# Chlamydomonas reinhardtii CHLRE_12g529651v5, 60S ribosomal protein L7a

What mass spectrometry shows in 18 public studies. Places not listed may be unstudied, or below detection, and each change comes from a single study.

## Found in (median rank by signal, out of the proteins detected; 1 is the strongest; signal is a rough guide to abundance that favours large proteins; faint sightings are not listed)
cultured cells: rank 250 of 2400 (14 studies, middle half 180 to 270)

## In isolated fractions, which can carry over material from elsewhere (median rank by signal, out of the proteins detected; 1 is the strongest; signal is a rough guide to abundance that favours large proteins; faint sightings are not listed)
cultured cells, extracellular vesicles: rank 50 of 1400 (1 study)
cultured cells, thylakoids: rank 180 of 2200 (1 study)
culture medium: rank 130 of 450 (1 study)
cultured cells, membranes: rank 480 of 1800 (1 study)

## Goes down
very low CO2 (24 h) vs high CO2, in wild type, in Chlamydomonas reinhardtii CC-4349 cells grown photoautotrophically: 1.6x (n=6)
very low CO2 (24 h) vs high CO2, in CP12 deletion mutant, in Chlamydomonas reinhardtii CC-4349 cells grown photoautotrophically: 1.5x (n=6)